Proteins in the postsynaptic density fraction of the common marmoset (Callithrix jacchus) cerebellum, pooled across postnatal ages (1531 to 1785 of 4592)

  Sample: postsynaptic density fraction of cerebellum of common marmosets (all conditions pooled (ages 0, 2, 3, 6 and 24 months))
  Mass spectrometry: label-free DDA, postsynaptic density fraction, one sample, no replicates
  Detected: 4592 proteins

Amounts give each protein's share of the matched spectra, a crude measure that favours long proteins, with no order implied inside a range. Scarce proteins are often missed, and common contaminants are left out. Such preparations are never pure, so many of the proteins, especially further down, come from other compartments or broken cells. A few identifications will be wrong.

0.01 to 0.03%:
  gi1060930458, heat shock protein HSP 90-beta-like
  gi1060933370, LOW QUALITY PROTEIN: guanine nucleotide exchange factor DBS
  gi1060933406, ras GTPase-activating protein 3
  gi1060936254, surfeit locus protein 1
  gi1060936746, breakpoint cluster region protein isoform X1
  gi1060938280, enhancer of mRNA-decapping protein 3
  gi1060941136, barrier-to-autointegration factor isoform X1
  gi1060942451, LOW QUALITY PROTEIN: ras-related protein Rab-6A
  gi1060942690, synaptotagmin-9 isoform X1
  gi1060943880, neutral alpha-glucosidase AB
  gi1060944170, acidic fibroblast growth factor intracellular-binding protein isoform X1
  gi1060944242, RNA-binding protein 4 isoform X1
  gi1060944405, carnitine O-palmitoyltransferase 1, liver isoform isoform X2
  gi1060945306, LOW QUALITY PROTEIN: 39S ribosomal protein L28, mitochondrial
  gi1060945490, tuberin isoform X1
  gi1060945916, zinc finger CCCH domain-containing protein 7A
  gi1060946688, growth hormone-inducible transmembrane protein
  gi1060950393, nucleoporin SEH1 isoform X1
  gi1060951385, cytoplasmic protein NCK2 isoform X1
  gi1060952519, LOW QUALITY PROTEIN: interferon-induced, double-stranded RNA-activated protein kinase
  gi1060954796, membrane-associated guanylate kinase, WW and PDZ domain-containing protein 1
  gi1060960998, LOW QUALITY PROTEIN: melanoma inhibitory activity protein 3
  gi1060962268, LOW QUALITY PROTEIN: complexin-2
  gi1060962573, neurosecretory protein VGF
  gi1060966945, probable D-lactate dehydrogenase, mitochondrial isoform X1
  gi1060970457, cell adhesion molecule 2 isoform X1
  gi1060972876, signal-induced proliferation-associated 1-like protein 3 isoform X1
  gi1060974389, peptidyl-prolyl cis-trans isomerase NIMA-interacting 1
  gi1060977768, sorbin and SH3 domain-containing protein 2 isoform X1
  gi1060984925, large proline-rich protein BAG6 isoform X1
  gi1060990278, alpha-tubulin N-acetyltransferase 1
  gi1060990386, SH3 domain-binding glutamic acid-rich-like protein 2 isoform X3
  gi1060991114, LOW QUALITY PROTEIN: protein SOGA1
  gi1060995665, RUN domain-containing protein 3A
  gi1060996063, LOW QUALITY PROTEIN: protein TANC2
  gi1060996156, LOW QUALITY PROTEIN: 26S protease regulatory subunit 8
  gi1060997667, E3 ubiquitin/ISG15 ligase TRIM25
  gi1060998654, beta-2-glycoprotein 1 isoform X1
  gi1060999820, regulatory-associated protein of mTOR
  gi1061002775, LOW QUALITY PROTEIN: synaptic vesicle glycoprotein 2B
  gi1061002891, LOW QUALITY PROTEIN: aggrecan core protein
  gi1061005830, ras-associated and pleckstrin homology domains-containing protein 1
  gi1061010204, rho guanine nucleotide exchange factor 10-like protein isoform X1
  gi1061012684, potassium voltage-gated channel subfamily A member 2
  gi1061015071, diacylglycerol kinase iota isoform X4
  gi1061015198, adenylate cyclase type 1
  gi1061015263, V-type proton ATPase subunit F
  gi1061015607, krev interaction trapped protein 1 isoform X1
  gi1061019656, plastin-3 isoform X1
  gi1061021244, S phase cyclin A-associated protein in the endoplasmic reticulum isoform X1
  gi296188869, importin-5
  gi296191996, malonyl-CoA-acyl carrier protein transacylase, mitochondrial isoform X1
  gi296193209, casein kinase I isoform X3
  gi296193949, probable ATP-dependent RNA helicase YTHDC2
  gi296194482, regulator of G-protein signaling 7-binding protein
  gi296196056, 40S ribosomal protein S26
  gi296196376, G-rich sequence factor 1
  gi296198505, protein tyrosine phosphatase type IVA 1
  gi296199369, vacuolar protein sorting-associated protein VTA1 homolog
  gi296199414, syntaxin-binding protein 5 isoform X1
  gi296199648, proteasome subunit beta type-1
  gi296199781, dynein light chain roadblock-type 1 isoform X2
  gi296200282, protein transport protein Sec23B
  gi296201828, DNA polymerase subunit gamma-2, mitochondrial isoform X1
  gi296202111, actin, cytoplasmic 2-like
  gi296202141, nuclear fragile X mental retardation-interacting protein 2
  gi296202709, 60S ribosomal protein L19 isoform X1
  gi296203448, casein kinase I isoform X2
  gi296205278, alsin isoform X1
  gi296207679, solute carrier family 2, facilitated glucose transporter member 1
  gi296208105, nuclear factor 1 A-type isoform X3
  gi296208144, phosphoglucomutase-1 isoform X1
  gi296208256, zinc finger Ran-binding domain-containing protein 2 isoform X1
  gi296209103, vacuolar protein sorting-associated protein 41 homolog
  gi296210164, actin-related protein 3B isoform X1
  gi296211261, calsyntenin-3
  gi296212220, protein phosphatase 1H
  gi296212384, ras-related protein Rab-21
  gi296212908, actin-related protein 2/3 complex subunit 3
  gi296212962, endoplasmic reticulum resident protein 29 isoform X1
  gi296213054, serine/threonine-protein kinase TAO3 isoform X1
  gi296213405, ras-related protein Rab-8B isoform X1
  gi296214542, LOW QUALITY PROTEIN: apoptotic chromatin condensation inducer in the nucleus
  gi296215366, enhancer of rudimentary homolog
  gi296215516, YLP motif-containing protein 1 isoform X1
  gi296215621, SRA stem-loop-interacting RNA-binding protein, mitochondrial
  gi296215886, ena/VASP-like protein isoform X3
  gi296216381, C2 domain-containing protein 2-like isoform X1
  gi296217427, 39S ribosomal protein L17, mitochondrial
  gi296217633, proteasome subunit alpha type-1 isoform X1
  gi296218373, 39S ribosomal protein L16, mitochondrial
  gi296219186, putative RNA-binding protein Luc7-like 1 isoform X3
  gi296219280, 28S ribosomal protein S34, mitochondrial
  gi296221338, thioredoxin-dependent peroxide reductase, mitochondrial
  gi296223703, ras-related protein Rab-1A
  gi296223770, exportin-1 isoform X1
  gi296224655, mitochondrial import inner membrane translocase subunit TIM14 isoform X2
  gi296225435, mRNA-decapping enzyme 1A isoform X1
  gi296225513, filamin-B isoform X1
  gi296226107, E3 ubiquitin-protein ligase DTX3L
  gi296226422, oxygen-dependent coproporphyrinogen-III oxidase, mitochondrial
  gi296226558, carbonic anhydrase-related protein
  gi296227769, ATP-dependent RNA helicase DHX36
  gi296228096, 39S ribosomal protein L3, mitochondrial isoform X1
  gi296228547, RNA-binding protein 8A isoform X1
  gi296228641, histone H2A type 2-A
  gi296228985, HCLS1-associated protein X-1 isoform X2
  gi296229729, calcyclin-binding protein isoform X3
  gi296230810, cytochrome c oxidase protein 20 homolog isoform X1
  gi296230957, signal-induced proliferation-associated 1-like protein 2 isoform X1
  gi296232127, carbonyl reductase
  gi296232919, 60S acidic ribosomal protein P1
  gi296233060, calreticulin
  gi296233807, 26S protease regulatory subunit 6B
  gi296234396, TBC1 domain family member 17
  gi296234574, NADH dehydrogenase [ubiquinone] 1 alpha subcomplex subunit 3 isoform X2
  gi296235993, mitochondrial import inner membrane translocase subunit Tim8 A
  gi296236507, four and a half LIM domains protein 1 isoform X3
  gi296236998, transmembrane emp24 domain-containing protein 9
  gi301170778, NADH dehydrogenase subunit 5 (mitochondrion)
  gi390461818, cell cycle control protein 50A
  gi390462881, LOW QUALITY PROTEIN: phosphoribosyl pyrophosphate synthase-associated protein 2
  gi390463594, LOW QUALITY PROTEIN: CDGSH iron-sulfur domain-containing protein 3, mitochondrial
  gi390464577, acyl-CoA-binding protein isoform X2
  gi390466836, 26S protease regulatory subunit 7
  gi390467692, calcium-binding and coiled-coil domain-containing protein 1 isoform X1
  gi390469123, galectin-3
  gi390470681, 4F2 cell-surface antigen heavy chain
  gi390470768, vacuolar protein sorting-associated protein 51 homolog isoform X2
  gi390470941, toll-interacting protein isoform X2
  gi390471279, glutamate receptor ionotropic, NMDA 2A
  gi390473413, short/branched chain specific acyl-CoA dehydrogenase, mitochondrial
  gi390473415, mitotic checkpoint protein BUB3 isoform X1
  gi390474730, rho-related GTP-binding protein RhoB
  gi390477597, galectin-8 isoform X1
  gi390480433, reticulocalbin-2 isoform X1
  gi398303826, calcineurin subunit B type 1
  gi532208303, ras-related protein Rab-11B
  gi532209093, myelin protein P0 precursor
  gi532211899, aspartyl/asparaginyl beta-hydroxylase isoform a
  gi532216109, RNA-binding protein 39 isoform a
  gi532216343, tensin-1
  gi532218877, matrilin-2 isoform a precursor
  gi532271054, acylphosphatase-2
  gi532276178, numb-like protein
  gi532281962, calmodulin-regulated spectrin-associated protein 2
  gi532282754, protein FAM171A1 precursor
  gi532291138, trans-2,3-enoyl-CoA reductase
  gi532291968, double-stranded RNA-binding protein Staufen homolog 2 isoform a
  gi532328387, pumilio homolog 1 isoform 1
  gi532329119, LEM domain-containing protein 2 isoform 1
  gi532331389, transcription elongation factor B polypeptide 2 isoform a
  gi532331655, transmembrane protein 11, mitochondrial
  gi532333409, pleckstrin homology domain-containing family O member 1
  gi532345863, constitutive coactivator of PPAR-gamma-like protein 2 isoform 1
  gi532346705, serine/threonine-protein kinase WNK1 isoform 4
  gi532347147, neural cell adhesion molecule 1 isoform 2 precursor
  gi532438009, transducin beta-like protein 2 precursor
  gi532439147, vacuolar protein sorting-associated protein 53 homolog isoform 1
  gi532440049, serine/threonine-protein phosphatase 2A 56 kDa regulatory subunit beta isoform
  gi532442163, threonine--tRNA ligase, mitochondrial isoform a
  gi532443759, cell adhesion molecule 4 precursor
  gi532444497, N-acylneuraminate cytidylyltransferase
  gi532445291, prolactin regulatory element-binding protein
  gi532447681, pericentriolar material 1 protein
  gi532447947, neuropathy target esterase isoform d
  gi532451145, amyloid beta A4 protein isoform a precursor
  gi532452117, TLD domain-containing protein KIAA1609
  gi532503191, peroxisomal membrane protein PEX14
  gi532503535, coiled-coil and C2 domain-containing protein 1A
  gi532506318, DNA ligase 3 isoform alpha precursor
  gi532506399, coiled-coil domain-containing protein 22
  gi532506976, protein syndesmos isoform 1
  gi532507754, small nuclear ribonucleoprotein-associated proteins B and B' isoform B'
  gi532509901, polypyrimidine tract-binding protein 1 isoform a
  gi532511294, sodium/potassium-transporting ATPase subunit beta-3
  gi532513610, glucose-fructose oxidoreductase domain-containing protein 1 isoform 1 precursor
  gi532514888, eukaryotic translation initiation factor 3 subunit M
  gi532516586, AP-1 complex subunit mu-1 isoform 1
  gi532517538, protein dispatched homolog 2
  gi532518694, protein VAC14 homolog
  gi532519804, serine/threonine-protein kinase PAK 1 isoform 2
  gi532520922, 2-oxoisovalerate dehydrogenase subunit beta, mitochondrial precursor
  gi532521548, FAS-associated factor 2
  gi532522500, 28S ribosomal protein S7, mitochondrial
  gi532522508, cytoplasmic FMR1-interacting protein 2
  gi532522526, USP6 N-terminal-like protein isoform 1
  gi532522798, disabled homolog 2 isoform 1
  gi532523728, chromodomain-helicase-DNA-binding protein 4
  gi532524246, choline transporter-like protein 1
  gi675636820, leucine-rich repeat and calponin homology domain-containing protein 1 isoform X1
  gi675636912, GTP-binding protein Di-Ras2
  gi675637834, multiple PDZ domain protein isoform X2
  gi675639187, astrotactin-2 isoform X3
  gi675639377, GTPase-activating protein and VPS9 domain-containing protein 1 isoform X1
  gi675639559, long-chain fatty acid transport protein 4
  gi675639576, spectrin alpha chain, non-erythrocytic 1 isoform X8
  gi675639623, endophilin-B2 isoform X1
  gi675640708, cytospin-A isoform X1
  gi675640721, small nuclear ribonucleoprotein Sm D3 isoform X2
  gi675641021, TBC1 domain family member 10A isoform X1
  gi675643864, 39S ribosomal protein L22, mitochondrial isoform X1
  gi675646566, LOW QUALITY PROTEIN: eukaryotic initiation factor 4A-II-like
  gi675648041, 2-hydroxyacylsphingosine 1-beta-galactosyltransferase isoform X1
  gi675649691, zinc transporter 9 isoform X2
  gi675650664, histone H1.5
  gi675651777, 28S ribosomal protein S18b, mitochondrial isoform X1
  gi675652680, 39S ribosomal protein L2, mitochondrial isoform X1
  gi675657369, proteasome subunit alpha type-7
  gi675661144, 60S ribosomal protein L38
  gi675661613, neuronal pentraxin-1
  gi675661616, charged multivesicular body protein 6
  gi675663762, obg-like ATPase 1 isoform X2
  gi675663880, glutamate decarboxylase 1 isoform X1
  gi675665260, elongation factor 1-beta
  gi675665684, 60S ribosomal protein L37a
  gi675665950, long-chain-fatty-acid--CoA ligase 3 isoform X2
  gi675665961, glia-derived nexin
  gi675668540, cell division control protein 42 homolog isoform X1
  gi675670157, non-specific lipid-transfer protein isoform X1
  gi675670552, tyrosine-protein kinase JAK1
  gi675670701, guanine nucleotide-binding protein G(I)/G(S)/G(O) subunit gamma-12
  gi675670730, leucine-rich repeat-containing protein 40 isoform X1
  gi675670877, dnaJ homolog subfamily B member 4
  gi675671249, uncharacterized protein KIAA1107 homolog isoform X1
  gi675672424, cerebral cavernous malformations 2 protein
  gi675672659, TLR4 interactor with leucine rich repeats
  gi675688640, mitochondrial inner membrane protein OXA1L
  gi675688692, protein arginine N-methyltransferase 5 isoform X1
  gi675689168, cerebellin-3
  gi675689491, cofilin-2 isoform X2
  gi675691073, serine/arginine-rich splicing factor 5 isoform X1
  gi675695832, endonuclease domain-containing 1 protein
  gi675695940, membrane protein MLC1
  gi675697881, integrin-linked protein kinase isoform X1
  gi675698965, tumor susceptibility gene 101 protein
  gi675699476, CD59 glycoprotein
  gi675700807, mitochondrial import inner membrane translocase subunit Tim10
  gi675703808, cathepsin D
  gi675704426, mitochondrial Rho GTPase 2 isoform X1
  gi675704469, E3 ubiquitin-protein ligase CHIP isoform X1
  gi675706185, 40S ribosomal protein S20, partial
  gi675713624, LOW QUALITY PROTEIN: dedicator of cytokinesis protein 5
  gi675723345, EH domain-containing protein 3
  gi675724357, retinol dehydrogenase 14
  gi675725314, guanine nucleotide-binding protein subunit beta-4 isoform X1
  gi675725871, transformer-2 protein homolog beta isoform X1
  gi675736786, double-strand-break repair protein rad21 homolog
  gi675745633, regulator of G-protein signaling 8 isoform X2
  gi675747202, axin interactor, dorsalization-associated protein
  gi675750773, phosphorylase b kinase regulatory subunit beta isoform X1
  gi675757217, Purkinje cell protein 2 homolog isoform X3
  gi675757739, 39S ribosomal protein L4, mitochondrial
  gi675761697, glycogen synthase kinase-3 alpha
  gi675775482, NHP2-like protein 1 isoform X4